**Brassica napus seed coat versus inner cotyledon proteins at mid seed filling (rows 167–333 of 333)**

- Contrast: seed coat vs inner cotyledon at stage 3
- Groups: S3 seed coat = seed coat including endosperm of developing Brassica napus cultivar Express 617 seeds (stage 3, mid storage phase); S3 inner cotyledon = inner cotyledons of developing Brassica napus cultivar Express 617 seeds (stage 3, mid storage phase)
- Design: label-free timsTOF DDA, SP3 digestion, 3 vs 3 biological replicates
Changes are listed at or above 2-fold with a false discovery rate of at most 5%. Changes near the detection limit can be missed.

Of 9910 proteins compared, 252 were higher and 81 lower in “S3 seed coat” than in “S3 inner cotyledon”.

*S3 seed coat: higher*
- A06p01550.1_BnaDAR, XP_009147658.1 probable 2-oxoglutarate-dependent dioxygenase AOP1  9.3x, 3/3 agree
- C08p28640.1_BnaDAR, XP_013730248.1 uncharacterized protein LOC106433955  8.5x, 3/3 agree
- C04p36280.1_BnaDAR, XP_013698297.1 copper transport protein CCH-like  8.2x, 3/3 agree
- A03p44290.1_BnaDAR  8.2x, 3/3 agree
- A05p19370.1_BnaDAR, NP_001288913.1 IAA-amino acid hydrolase ILR1-like 4 precursor  7.9x, 3/3 agree
- A08p08930.1_BnaDAR, XP_013715072.1 caffeic acid 3-O-methyltransferase  7.9x, 3/3 agree
- A05p04270.1_BnaDAR, XP_013692344.1 methylenetetrahydrofolate reductase 2-like  7.7x, 3/3 agree
- A06p14290.1_BnaDAR, EFH69252.1 ketose-bisphosphate aldolase class-II family protein  7.2x, 3/3 agree
- A01p21500.1_BnaDAR, XP_013743953.1 L-arabinokinase  7.2x, 3/3 agree
- A06p04340.1_BnaDAR, XP_009147956.1 phosphomethylethanolamine N-methyltransferase  7.2x, 3/3 agree
- C05p02620.1_BnaDAR, XP_013584320.1 probable methyltransferase PMT8  6.9x, 3/3 agree
- A01p30470.1_BnaDAR  6.8x, 3/3 agree
- C02p47650.1_BnaDAR  6.7x, 3/3 agree
- A03p55160.1_BnaDAR  6.5x, 3/3 agree
- A03p53420.1_BnaDAR  6.5x, 3/3 agree
- A07p23210.1_BnaDAR, XP_013648411.1 protein STRICTOSIDINE SYNTHASE-LIKE 9-like  6.4x, 3/3 agree
- A02p12930.1_BnaDAR, XP_009127374.1 methionine S-methyltransferase  6.2x, 3/3 agree
- A10p19240.1_BnaDAR, XP_009120766.2 sucrose synthase 1  5.9x, 3/3 agree
- A02p30600.1_BnaDAR  5.8x, 3/3 agree
- A06p46110.1_BnaDAR, XP_013698000.1 ornithine aminotransferase, mitochondrial-like  5.7x, 3/3 agree
- A07p29170.1_BnaDAR, XP_009104738.1 betaine aldehyde dehydrogenase 1, chloroplastic  5.6x, 3/3 agree
- A09p05970.1_BnaDAR  5.6x, 3/3 agree
- A05p37190.1_BnaDAR  5.6x, 3/3 agree
- A03p23400.1_BnaDAR, XP_013629478.1 villin-2-like  5.5x, 3/3 agree
- A01p11850.1_BnaDAR, XP_013733766.1 polygalacturonase QRT3  5.5x, 3/3 agree
- A07p15670.1_BnaDAR, XP_013653435.1 dehydrin ERD10-like  5.4x, 3/3 agree
- A06p19290.1_BnaDAR  5.4x, 3/3 agree
- A07p15630.1_BnaDAR, XP_009103339.1 4-coumarate--CoA ligase-like 4  5.3x, 3/3 agree
- C09p67200.1_BnaDAR, XP_013609933.1 annexin D6  5.2x, 3/3 agree
- A02p04180.1_BnaDAR  5.2x, 3/3 agree
- A07p36990.1_BnaDAR  5.2x, 3/3 agree
- A06p21640.1_BnaDAR, XP_009150318.1 serine carboxypeptidase-like 48  4.9x, 3/3 agree
- C04p62820.1_BnaDAR, XP_022558045.1 probable peroxygenase 3  4.9x, 3/3 agree
- A02p20480.1_BnaDAR, XP_009128158.1 dehydrin ERD14  4.9x, 3/3 agree
- A02p34540.1_BnaDAR, XP_009129509.1 probable alpha-galactosidase B isoform X1  4.7x, 3/3 agree
- A07p25260.1_BnaDAR, XP_009104281.2 fasciclin-like arabinogalactan protein 10  4.5x, 3/3 agree
- C07p12240.1_BnaDAR, XP_013750064.1 beta-amylase 1, chloroplastic  4.4x, 3/3 agree
- C02p02580.1_BnaDAR, XP_013620413.1 exportin-7-like isoform X1  4.4x, 3/3 agree
- C08p15190.1_BnaDAR, No Annotation  4.3x, 3/3 agree
- A02p26550.1_BnaDAR  4.2x, 3/3 agree
- C08p40970.1_BnaDAR, XP_022563271.1 protein CELLULOSE SYNTHASE INTERACTIVE 1  4.2x, 3/3 agree
- A07p22470.1_BnaDAR  4x, 3/3 agree
- A01p29750.1_BnaDAR, XP_013673660.1 gibberellin 20 oxidase 4-like  3.7x, 3/3 agree
- A07p26630.1_BnaDAR, XP_013652064.1 aromatic aminotransferase ISS1-like  3.6x, 3/3 agree
- A01p20470.1_BnaDAR, XP_009145495.2 peroxisomal acyl-coenzyme A oxidase 1  3.1x, 3/3 agree
- A06p17760.1_BnaDAR, NP_564147.1 DPP6 N-terminal domain-like protein  3x, 3/3 agree
- A02p37770.1_BnaDAR, XP_013699492.1 3-ketoacyl-CoA thiolase 5, peroxisomal isoform X1  3x, 3/3 agree
- A05p01930.1_BnaDAR, XP_009142714.1 4-alpha-glucanotransferase DPE2  2.7x, 3/3 agree
- A06p31840.1_BnaDAR, XP_009150578.1 annexin D2  2.5x, 3/3 agree

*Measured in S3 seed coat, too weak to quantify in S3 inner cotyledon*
- A10p31340.1_BnaDAR, XP_013715642.1 alpha-L-arabinofuranosidase 2-like  3/3 replicates
- C06p48240.1_BnaDAR, XP_022560836.1 cytosolic sulfotransferase 18-like  3/3 replicates
- C04p53630.1_BnaDAR, XP_013743855.1 aspartate aminotransferase, cytoplasmic isozyme 2 isoform X2  3/3 replicates
- A03p21140.1_BnaDAR, No Annotation  3/3 replicates
- A01p23450.1_BnaDAR  3/3 replicates
- A01p17500.1_BnaDAR  3/3 replicates
- A03p53840.1_BnaDAR, XP_033143987.1 leucoanthocyanidin dioxygenase isoform X1  3/3 replicates
- A08p36830.1_BnaDAR  3/3 replicates
- A01p15310.1_BnaDAR, XP_013710269.1 trehalase-like  3/3 replicates
- BNapus_Darmor_BZH_scaffold_170p00020.1_B, NP_001302539.1 dehydrin ERD10-like  3/3 replicates
- A03p02370.1_BnaDAR  3/3 replicates
- A07p43290.1_BnaDAR, XP_013695963.1 probable beta-D-xylosidase 7  3/3 replicates
- A01p34270.1_BnaDAR  3/3 replicates
- A02p07480.1_BnaDAR  3/3 replicates
- A10p27330.1_BnaDAR, XP_009122074.1 annexin D7  3/3 replicates
- A03p67180.1_BnaDAR, XP_013647351.1 anthocyanidin reductase  3/3 replicates
- A09p24860.1_BnaDAR, XP_009114123.1 cysteine proteinase inhibitor 5  3/3 replicates
- C01p28020.1_BnaDAR  3/3 replicates
- A03p20460.1_BnaDAR, XP_009133118.1 peroxidase 21  3/3 replicates
- A03p25140.1_BnaDAR  3/3 replicates
- A03p27740.1_BnaDAR, XP_009134051.1 KDEL-tailed cysteine endopeptidase CEP1  3/3 replicates
- C06p26680.1_BnaDAR, No Annotation  3/3 replicates
- A09p41570.1_BnaDAR, XP_009115554.1 probable pectinesterase/pectinesterase inhibitor 6  3/3 replicates
- A01p12940.1_BnaDAR, XP_013653891.1 subtilisin-like protease SBT3.13  3/3 replicates
- A01p10020.1_BnaDAR, XP_013723396.1 probable serine/threonine-protein kinase At4g35230  3/3 replicates
- C03p11800.1_BnaDAR, XP_013630221.1 sucrose synthase 1  3/3 replicates
- A01p37820.1_BnaDAR, XP_009114784.1 myrosinase-binding protein 2-like  3/3 replicates
- A03p05130.1_BnaDAR, XP_013628604.1 alpha-glucosidase  3/3 replicates
- A07p10980.1_BnaDAR  3/3 replicates
- A02p04500.1_BnaDAR, XP_009126210.2 peroxidase 57  3/3 replicates
- A03p45410.1_BnaDAR, XP_022572366.1 dirigent protein 6-like  3/3 replicates
- A02p22750.1_BnaDAR  3/3 replicates
- A08p35940.1_BnaDAR  3/3 replicates
- C06p09820.1_BnaDAR, NP_001302986.1 epithiospecifier protein-like  3/3 replicates
- A06p36500.1_BnaDAR  3/3 replicates
- A07p23040.1_BnaDAR, XP_009104015.1 fatty acyl-CoA reductase 6, chloroplastic isoform X1  3/3 replicates
- A05p25270.1_BnaDAR, XP_009145209.1 pinoresinol reductase 1  3/3 replicates
- A03p54660.1_BnaDAR  3/3 replicates
- C01p01610.1_BnaDAR, XP_013619573.1 peroxidase 50  3/3 replicates
- A05p16350.1_BnaDAR  3/3 replicates
- C08p28650.1_BnaDAR  3/3 replicates
- A03p41780.1_BnaDAR  3/3 replicates
- C06p14370.1_BnaDAR, XP_013742797.1 protein argonaute 2-like isoform X1  3/3 replicates
- A03p28800.1_BnaDAR  3/3 replicates
- A03p13570.1_BnaDAR, XP_013682749.2 gibberellic acid methyltransferase 2-like isoform X2  3/3 replicates
- A06p16530.1_BnaDAR, XP_009149628.1 protein ALTERED PHOSPHATE STARVATION RESPONSE 1  3/3 replicates
- C04p41170.1_BnaDAR, XP_013631458.1 protein DJ-1 homolog A-like  3/3 replicates
- A02p37210.1_BnaDAR, NP_001302959.1 laccase-15-like precursor  3/3 replicates
- A01p01660.1_BnaDAR, XP_013736693.1 isoflavone 3'-hydroxylase  3/3 replicates
- A01p10960.1_BnaDAR, XP_013727702.1 serine/threonine-protein kinase STY8-like  3/3 replicates
- A08p33790.1_BnaDAR, XP_013657776.1 alpha-glucan water dikinase 1, chloroplastic-like  3/3 replicates
- C06p10120.1_BnaDAR, XP_013591604.1 beta-fructofuranosidase, insoluble isoenzyme CWINV3  3/3 replicates
- C04p64220.1_BnaDAR, No Annotation  3/3 replicates
- A04p09060.1_BnaDAR, XP_009139654.1 serine carboxypeptidase-like 20  3/3 replicates
- A07p27590.1_BnaDAR  3/3 replicates
- A08p29350.1_BnaDAR  3/3 replicates
- A02p20850.1_BnaDAR, XP_009128191.1 12-oxophytodienoate reductase 1  3/3 replicates
- A07p24420.1_BnaDAR  3/3 replicates
- C08p50700.1_BnaDAR, XP_013602673.1 nucleolin 1-like isoform X2  3/3 replicates
- A09p34430.1_BnaDAR  3/3 replicates
- C05p22980.1_BnaDAR, XP_013693489.1 aldehyde dehydrogenase family 2 member B7, mitochondrial-like  3/3 replicates
- A01p23460.1_BnaDAR  3/3 replicates
- C05p59700.1_BnaDAR  3/3 replicates
- A01p31620.1_BnaDAR  3/3 replicates
- A03p30590.1_BnaDAR, XP_013674819.1 cytochrome P450 708A2-like  3/3 replicates
- A03p57330.1_BnaDAR, XP_033144715.1 early nodulin-like protein 2  3/3 replicates
- A04p07090.1_BnaDAR, XP_013742738.1 ABC transporter G family member 27 isoform X1  3/3 replicates
- C02p22420.1_BnaDAR, XP_013674781.1 ribulose bisphosphate carboxylase small chain 1B, chloroplastic  3/3 replicates
- A09p15940.1_BnaDAR, XP_013659343.1 aspartate aminotransferase, cytoplasmic isozyme 2  3/3 replicates
- C04p53950.1_BnaDAR, XP_013743873.1 serine/threonine-protein kinase HT1  3/3 replicates
- A07p26270.1_BnaDAR, XP_009104416.3 lipoxygenase 2, chloroplastic  3/3 replicates
- A07p34470.1_BnaDAR, XP_013649274.1 conserved oligomeric Golgi complex subunit 5  3/3 replicates
- C04p57250.1_BnaDAR, XP_013636872.1 alpha-L-fucosidase 1  3/3 replicates
- A05p43150.1_BnaDAR  3/3 replicates
- C06p49950.1_BnaDAR, XP_013592393.1 calcium-dependent protein kinase 29  3/3 replicates
- A03p49100.1_BnaDAR, XP_013737080.1 linolenate hydroperoxide lyase, chloroplastic-like  3/3 replicates
- A01p20930.1_BnaDAR, XP_013671639.1 cysteine proteinase inhibitor 4  3/3 replicates
- A07p37920.1_BnaDAR, XP_009105835.2 polyadenylate-binding protein 5  3/3 replicates
- A04p17170.1_BnaDAR  3/3 replicates
- A01p21870.1_BnaDAR  3/3 replicates
- C06p49920.1_BnaDAR, XP_013590387.1 PREDICTED: uncharacterized protein LOC106298796  3/3 replicates
- A09p54600.1_BnaDAR, No Annotation  3/3 replicates
- C03p25360.1_BnaDAR, No Annotation  3/3 replicates
- A10p22390.1_BnaDAR, XP_009121437.1 binding partner of ACD11 1 isoform X4  3/3 replicates
- A01p21360.1_BnaDAR, XP_009146338.1 probable cysteine protease RD19C  3/3 replicates
- A03p11860.1_BnaDAR  3/3 replicates
- A01p08850.1_BnaDAR  3/3 replicates
- A02p37610.1_BnaDAR  3/3 replicates
- C04p06110.1_BnaDAR, XP_013687116.1 probable pectinesterase/pectinesterase inhibitor 17  3/3 replicates
- A09p57220.1_BnaDAR, XP_009117324.1 myb-like protein X isoform X1  3/3 replicates
- A04p07590.1_BnaDAR  3/3 replicates
- C01p35040.1_BnaDAR, XP_013613590.1 linoleate 9S-lipoxygenase 1  3/3 replicates
- A04p33120.1_BnaDAR, XP_013725515.1 probable thiocyanate methyltransferase 2 isoform X1  3/3 replicates
- A07p37250.1_BnaDAR, XP_009105750.1 MLP-like protein 43  3/3 replicates
- A03p24520.1_BnaDAR, No Annotation  3/3 replicates
- A10p25600.1_BnaDAR  3/3 replicates
- A03p25490.1_BnaDAR  3/3 replicates
- C05p10210.1_BnaDAR, XP_009148543.2 glycosyl hydrolase 5 family protein  3/3 replicates
- A04p21200.1_BnaDAR, XP_013743970.1 serine carboxypeptidase-like 51  3/3 replicates
- C08p17790.1_BnaDAR, XP_013603129.1 ATPase 10, plasma membrane-type  3/3 replicates
- C03p18400.1_BnaDAR, XP_013733898.1 eukaryotic initiation factor 4A-1-like  3/3 replicates
- A01p22120.1_BnaDAR, XP_013741113.1 UDP-glycosyltransferase 84A1  3/3 replicates
- A04p26830.1_BnaDAR, No Annotation  3/3 replicates
- A08p08050.1_BnaDAR, XP_013715149.1 annexin D1  3/3 replicates
- A04p04180.1_BnaDAR  3/3 replicates
- A03p62750.1_BnaDAR  3/3 replicates
- A05p09570.1_BnaDAR, EFH57695.1 hydrolase, alpha/beta fold family protein  3/3 replicates
- C03p03270.1_BnaDAR, XP_013629847.1 nucleolin 1-like isoform X3  3/3 replicates
- A04p25490.1_BnaDAR  3/3 replicates
- A07p39950.1_BnaDAR  3/3 replicates
- A01p28370.1_BnaDAR, XP_013746468.1 phosphoglycerate mutase-like protein 2 isoform X1  3/3 replicates

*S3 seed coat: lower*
- C07p34310.1_BnaDAR, XP_013598451.1 heat shock protein 83-like  2.7x, 3/3 agree
- C09p03710.1_BnaDAR, XP_013610159.1 oleosin S2-2  2.5x, 3/3 agree
- C01p41180.1_BnaDAR, XP_013751427.1 plastidial pyruvate kinase 1, chloroplastic  2.5x, 3/3 agree
- A05p03930.1_BnaDAR, CAA52786.1 Stearoyl-acyl carrier protein desaturase  2.4x, 3/3 agree
- A02p11490.1_BnaDAR  2.3x, 3/3 agree
- A04p20530.1_BnaDAR, XP_009140756.1 protein argonaute 4  2.1x, 3/3 agree
- C04p09620.1_BnaDAR, XP_013650239.1 acetyl-coenzyme A carboxylase carboxyl transferase subunit alpha, chloroplastic  2x, 3/3 agree